**Detergent-insoluble proteins of lysosomes immunopurified from human K562 CRISPRi cells [1-256 of 3584]**

Lysosomes were captured from K562 leukemia cells expressing a HA-tagged lysosomal membrane protein by Lyso-IP. Material that resisted RIPA detergent was solubilized in urea/SDS to obtain the insoluble fraction. The cells carried dCas9-KRAB with a non-targeting guide and serve as the control condition.

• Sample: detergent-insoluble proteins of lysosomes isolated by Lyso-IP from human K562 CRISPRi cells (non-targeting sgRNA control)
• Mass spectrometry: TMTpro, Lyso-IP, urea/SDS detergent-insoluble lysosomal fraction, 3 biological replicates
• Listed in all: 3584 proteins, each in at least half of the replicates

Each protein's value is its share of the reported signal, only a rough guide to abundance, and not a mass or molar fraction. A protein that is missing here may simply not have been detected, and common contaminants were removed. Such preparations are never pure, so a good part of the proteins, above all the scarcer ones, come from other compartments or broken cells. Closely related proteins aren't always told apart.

FLOT2: 2.1%, usual location: cell membrane and membrane; PLEC: 1.9%, usual location: cytoplasm and cytoskeleton; TUBA1B: 1.8%, usual location: cytoplasm and cytoskeleton; MYH10: 1.6%, usual location: cell projection and lamellipodium; ACTN4: 1.5%, usual location: nucleus and cytoplasm; HSP90AA1: 1.4%, usual location: nucleus and cytoplasm; HSPA8: 1.2%, usual location: cytoplasm and melanosome; HNRNPC: 0.87%, usual location: nucleus; HSP90B1: 0.75%, usual location: endoplasmic reticulum and sarcoplasmic reticulum lumen; FLOT1: 0.7%, usual location: cell membrane and endosome; HSP90AB1: 0.65%, usual location: cytoplasm and melanosome; VIM: 0.62%, usual location: cytoplasm and cytoskeleton; LRPPRC: 0.61%, usual location: mitochondrion and nucleus; EEF2: 0.56%, usual location: cytoplasm and nucleus; PDCD6IP: 0.53%, usual location: cytoplasm and cytosol; RAB7A: 0.51%, usual location: cytoplasmic vesicle and phagosome membrane; CLTC: 0.5%, usual location: cytoplasmic vesicle membrane and membrane; FASN: 0.49%, usual location: cytoplasm and melanosome; MYH9: 0.44%, usual location: cytoplasm and cytoskeleton; DDX5: 0.4%, usual location: nucleus and nucleolus.
CCT2: 0.4%, usual location: cytoplasm; HSPA1A: 0.4%, usual location: cytoplasm and nucleus; BAG2: 0.38%; HSPA9: 0.36%, usual location: mitochondrion and nucleus; PPIA: 0.36%, usual location: cytoplasm and secreted; DYNC1H1: 0.35%, usual location: cytoplasm and cytoskeleton; CCT8: 0.35%, usual location: cytoplasm and cytoskeleton; TUBB3: 0.34%, usual location: cytoplasm and cytoskeleton; YWHAE: 0.33%, usual location: nucleus and cytoplasm; KIDINS220: 0.33%, usual location: membrane and late endosome; DDX17: 0.33%, usual location: nucleus and nucleolus; HSPA5: 0.33%, usual location: endoplasmic reticulum and melanosome; AARS1: 0.32%, usual location: cytoplasm and nucleus; HNRNPH1: 0.32%, usual location: nucleus and nucleoplasm; EIF4A1: 0.29%, usual location: cytoplasm and perinuclear region; ENO1: 0.29%, usual location: cytoplasm and cell membrane; LAMA5: 0.27%, usual location: secreted and extracellular space; CKB: 0.27%, usual location: cytoplasm and cytosol; SPTBN1: 0.26%, usual location: cytoplasm and cytoskeleton; CANX: 0.26%, usual location: endoplasmic reticulum and mitochondrion.
KPNB1: 0.26%, usual location: cytoplasm and nucleus; EHD1: 0.26%, usual location: recycling endosome membrane and early endosome membrane; TFRC: 0.26%, usual location: cell membrane and melanosome; CCT5: 0.26%, usual location: cytoplasm and cytoskeleton; MYH14: 0.25%; FLNA: 0.24%, usual location: cytoplasm and cell cortex; LMNB1: 0.24%, usual location: nucleus; MYL4: 0.24%; FERMT3: 0.24%, usual location: cell projection and podosome; ZGPAT: 0.24%, usual location: nucleus; TUFM: 0.24%, usual location: mitochondrion; CALCOCO2: 0.23%, usual location: cytoplasm and perinuclear region; SND1: 0.23%, usual location: cytoplasm and nucleus; PFN1: 0.23%, usual location: cytoplasm and cytoskeleton; EPRS1: 0.23%, usual location: cytoplasm and cytosol; ATP1A1: 0.23%, usual location: cell membrane and basolateral cell membrane; EIF4A3: 0.23%, usual location: nucleus and cytoplasm; YARS1: 0.22%, usual location: cytoplasm and nucleus; MSN: 0.22%, usual location: cell membrane and cytoplasm; CALR: 0.22%, usual location: endoplasmic reticulum and cytoplasm.
TAX1BP1: 0.22%, usual location: cytoplasm and mitochondrion; DIAPH1: 0.22%, usual location: cell membrane and cell projection; HNRNPU: 0.22%, usual location: nucleus and chromosome; RANBP1: 0.22%; COPA: 0.21%, usual location: cytoplasm and Golgi; EZR: 0.21%, usual location: apical cell membrane and cell projection; H1-3: 0.21%, usual location: nucleus and chromosome; BLVRB: 0.21%, usual location: cytoplasm; MPP1: 0.21%, usual location: cell membrane and cell projection; EEF1A2: 0.2%, usual location: endoplasmic reticulum; P4HB: 0.2%, usual location: endoplasmic reticulum and melanosome; DBN1: 0.2%, usual location: cytoplasm and cell projection; CLIC1: 0.2%, usual location: nucleus and cytoplasm; VCP: 0.2%, usual location: cytoplasm and cytosol; SLC1A4: 0.19%, usual location: membrane and melanosome; XPO1: 0.19%, usual location: cytoplasm and nucleus; YWHAZ: 0.19%, usual location: cytoplasm and melanosome; EIF4A2: 0.19%; DDX21: 0.19%, usual location: nucleus and nucleolus; UBC: 0.19%, usual location: cytoplasm and nucleus.
RPL4: 0.19%, usual location: cytoplasm; PRKDC: 0.18%, usual location: nucleus and nucleolus; RPLP0P6: 0.18%; ATP5F1A: 0.18%, usual location: mitochondrion and cell membrane; TMEM192: 0.18%, usual location: lysosome and late endosome; PCM1: 0.18%, usual location: cytoplasm and cytoskeleton; YWHAG: 0.18%, usual location: cytoplasm and cytosol; CAD: 0.18%, usual location: cytoplasm and nucleus; ACTG1: 0.18%, usual location: cytoplasm and cytoskeleton; NEFH: 0.18%, usual location: cytoplasm and cytoskeleton; GART: 0.18%; HEXB: 0.17%, usual location: lysosome and cytoplasmic vesicle; PARP1: 0.17%, usual location: chromosome and nucleus; EEF1G: 0.17%; TUBB2A: 0.17%, usual location: cytoplasm and cytoskeleton; ESYT1: 0.17%, usual location: endoplasmic reticulum and cell membrane; GCN1: 0.17%, usual location: cytoplasm; HSPD1: 0.17%, usual location: mitochondrion; TLN1: 0.17%, usual location: cell projection and ruffle membrane; NCL: 0.17%, usual location: nucleus and nucleolus.
EPPK1: 0.16%, usual location: cytoplasm and cytoskeleton; PTPN23: 0.16%, usual location: nucleus and cytoplasm; GANAB: 0.16%, usual location: endoplasmic reticulum and Golgi; RPS8: 0.16%, usual location: cytoplasm and membrane; UNC13D: 0.16%, usual location: cytoplasm and membrane; TAGLN2: 0.16%; ATP2A2: 0.16%, usual location: endoplasmic reticulum and sarcoplasmic reticulum membrane; SPTA1: 0.16%, usual location: cytoplasm and cytoskeleton; NPC2: 0.16%, usual location: secreted and endoplasmic reticulum; HGS: 0.15%, usual location: cytoplasm and early endosome membrane; FTL: 0.15%, usual location: cytoplasmic vesicle and autophagosome; ASNS: 0.15%; RPS3: 0.15%, usual location: cytoplasm and nucleus; RAN: 0.15%, usual location: nucleus and cytoplasm; KPNA2: 0.15%, usual location: cytoplasm and nucleus; VARS1: 0.15%; DPP7: 0.15%, usual location: lysosome and cytoplasmic vesicle; RBMX: 0.15%, usual location: nucleus; NUP210: 0.14%, usual location: nucleus and nuclear pore complex; SPTAN1: 0.14%, usual location: cytoplasm and cytoskeleton.
NAP1L1: 0.14%, usual location: nucleus and melanosome; PSAP: 0.14%, usual location: lysosome and secreted; DDX3X: 0.14%, usual location: cell membrane and nucleus; MYL12B: 0.14%; CACYBP: 0.14%, usual location: nucleus and cytoplasm; CDK1: 0.13%, usual location: nucleus and cytoplasm; HSPB1: 0.13%, usual location: cytoplasm and nucleus; GGH: 0.13%, usual location: secreted and extracellular space; CFL1: 0.13%, usual location: nucleus and cytoplasm; ST13: 0.13%, usual location: cytoplasm; XRCC6: 0.13%, usual location: nucleus and chromosome; RPS7: 0.13%, usual location: cytoplasm and cytoskeleton; IMPDH2: 0.13%, usual location: cytoplasm and nucleus; ACTN1: 0.13%, usual location: cytoplasm and cytoskeleton; DNAJA2: 0.13%, usual location: membrane; SNRNP200: 0.13%, usual location: nucleus; LMNA: 0.12%, usual location: nucleus and nucleoplasm; CAPZB: 0.12%, usual location: cytoplasm and cytoskeleton; PTGES3: 0.12%, usual location: cytoplasm; NUDC: 0.12%, usual location: cytoplasm and cytoskeleton.
CCT6A: 0.12%, usual location: cytoplasm; HNRNPA3: 0.12%, usual location: nucleus; STXBP2: 0.12%; CCT3: 0.12%, usual location: cytoplasm; ASAH1: 0.12%, usual location: lysosome and secreted; HSPA4: 0.12%, usual location: cytoplasm; PGD: 0.12%, usual location: cytoplasm; GLRX3: 0.12%, usual location: cytoplasm and cytosol; TOP1: 0.12%, usual location: nucleus and nucleolus; RPL10A: 0.12%, usual location: cytoplasm; EIF4G1: 0.12%, usual location: cytoplasm and nucleus; PDIA4: 0.12%, usual location: endoplasmic reticulum and melanosome; HYOU1: 0.12%, usual location: endoplasmic reticulum; DNAJA1: 0.12%, usual location: membrane and cytoplasm; ARL8A: 0.11%, usual location: late endosome membrane and lysosome; C1QBP: 0.11%, usual location: mitochondrion and nucleus; FTH1: 0.11%, usual location: cytoplasm and lysosome; DHX9: 0.11%, usual location: nucleus and nucleoplasm; TRAP1: 0.11%, usual location: mitochondrion; ARF6: 0.11%, usual location: cytoplasm and cytosol.
IQGAP1: 0.11%, usual location: cell membrane and nucleus; CRKL: 0.11%; RPLP2: 0.11%; HEXA: 0.11%, usual location: lysosome; CAP1: 0.11%, usual location: cell membrane; VCL: 0.11%, usual location: cell membrane and cell junction; ACLY: 0.11%, usual location: cytoplasm and cytosol; IGF2BP1: 0.11%, usual location: nucleus and cytoplasm; PDIA3: 0.11%, usual location: endoplasmic reticulum and melanosome; GARS1: 0.11%, usual location: cytoplasm and cell projection; NCOA4: 0.11%, usual location: cytoplasmic vesicle and autophagosome; CSDE1: 0.11%, usual location: cytoplasm and stress granule; HNRNPA2B1: 0.11%, usual location: nucleus and nucleoplasm; PA2G4: 0.11%, usual location: cytoplasm and nucleus; TUBB: 0.11%, usual location: cytoplasm and cytoskeleton; LDHB: 0.11%, usual location: cytoplasm and mitochondrion; PKP3: 0.11%, usual location: nucleus and cell junction; ZC3HAV1: 0.11%, usual location: cytoplasm and nucleus; UBA1: 0.11%, usual location: cytoplasm and mitochondrion; WARS1: 0.1%, usual location: cytoplasm.
CHMP4B: 0.1%, usual location: cytoplasm and cytosol; SNAP23: 0.1%, usual location: cell membrane and synapse; FH: 0.1%, usual location: mitochondrion and cytoplasm; RPL7A: 0.1%, usual location: cytoplasm; MYO1D: 0.1%, usual location: cytoplasm and perikaryon; PABPC4: 0.1%, usual location: cytoplasm; PTPN1: 0.1%, usual location: endoplasmic reticulum; DARS1: 0.1%, usual location: cytoplasm and cytosol; RPL7: 0.1%, usual location: cytoplasm; NSF: 0.1%, usual location: cytoplasm; ARF1: 0.1%, usual location: Golgi and synapse; DNAJC7: 0.1%, usual location: cytoplasm and nucleus; TCP1: 0.1%, usual location: cytoplasm and cytosol; RPL10: 0.1%, usual location: cytoplasm; HADHA: 0.1%, usual location: mitochondrion; SPTB: 0.1%, usual location: cytoplasm and cytoskeleton; RPL12: 0.1%, usual location: cytoplasm; CLIC2: 0.1%, usual location: cytoplasm and membrane; EFTUD2: 0.099%, usual location: nucleus; EIF3B: 0.099%, usual location: cytoplasm and stress granule.
GUSB: 0.099%, usual location: lysosome; SFN: 0.099%, usual location: cytoplasm and nucleus; SACM1L: 0.099%, usual location: endoplasmic reticulum and Golgi; HSD17B4: 0.098%, usual location: peroxisome; CNP: 0.098%, usual location: membrane and melanosome; ACO2: 0.097%, usual location: mitochondrion; CKAP5: 0.097%, usual location: cytoplasm and cytoskeleton; PSMD3: 0.097%; FKBP4: 0.097%, usual location: cytoplasm and cytosol; GSTP1: 0.096%, usual location: cytoplasm and mitochondrion; COPB1: 0.095%, usual location: cytoplasm and Golgi; DYNC1LI1: 0.095%, usual location: cytoplasm and chromosome; UBR4: 0.095%, usual location: cytoplasm and cytoskeleton; EPB41: 0.094%, usual location: cytoplasm and cytoskeleton; TARS1: 0.094%, usual location: cytoplasm; GNAI2: 0.094%, usual location: cytoplasm and cytoskeleton; PPIL1: 0.093%, usual location: nucleus; IGF2R: 0.093%, usual location: Golgi and endosome membrane; YWHAB: 0.093%, usual location: cytoplasm and melanosome; LDHA: 0.092%, usual location: cytoplasm.
RHOG: 0.092%, usual location: cell membrane; ABCF2: 0.092%; SSB: 0.092%, usual location: nucleus; PGK1: 0.091%, usual location: cytoplasm and cytosol; PNKD: 0.09%, usual location: cell membrane and mitochondrion; GNS: 0.09%, usual location: lysosome; HNRNPR: 0.09%, usual location: nucleus and microsome; ALDOA: 0.089%, usual location: cytoplasm and myofibril; IDH2: 0.089%, usual location: mitochondrion; ILF3: 0.088%, usual location: nucleus and nucleolus; PABPC1: 0.087%, usual location: cytoplasm and stress granule; PKM: 0.087%, usual location: cytoplasm and nucleus; UBAC1: 0.087%, usual location: cytoplasm; ARCN1: 0.087%, usual location: cytoplasm and Golgi; CTSC: 0.086%, usual location: lysosome; HNRNPM: 0.086%, usual location: nucleus and nucleolus; CLINT1: 0.086%, usual location: cytoplasm and perinuclear region; YWHAH: 0.086%; RAB10: 0.085%, usual location: cytoplasmic vesicle membrane and Golgi; ATP1B3: 0.085%, usual location: apical cell membrane and basolateral cell membrane.
PHGDH: 0.085%; PSMA5: 0.085%, usual location: cytoplasm and nucleus; TSG101: 0.084%, usual location: cytoplasm and early endosome membrane; PPID: 0.084%, usual location: cytoplasm and nucleus; CALU: 0.084%, usual location: endoplasmic reticulum and Golgi; ACADVL: 0.084%, usual location: mitochondrion; KIF14: 0.083%, usual location: nucleus and cytoplasm; TTLL12: 0.083%, usual location: cytoplasm and midbody; CTSB: 0.083%, usual location: lysosome and melanosome; VDAC1: 0.083%, usual location: mitochondrion and cell membrane; ATP6V1A: 0.082%, usual location: cytoplasm and cytosol; MAGOHB: 0.082%, usual location: nucleus; ILF2: 0.081%, usual location: nucleus and nucleolus; SERPINH1: 0.081%, usual location: endoplasmic reticulum; RAP1BL: 0.081%, usual location: cell membrane and cytoplasm; LONP1: 0.08%, usual location: mitochondrion.

Flotillins, cytoskeletal proteins (plectin, tubulin, myosin-10, alpha-actinin-4) and chaperones (HSP90, HSC70) dominate. These are typical components of detergent-resistant membranes and cytoskeletal aggregates.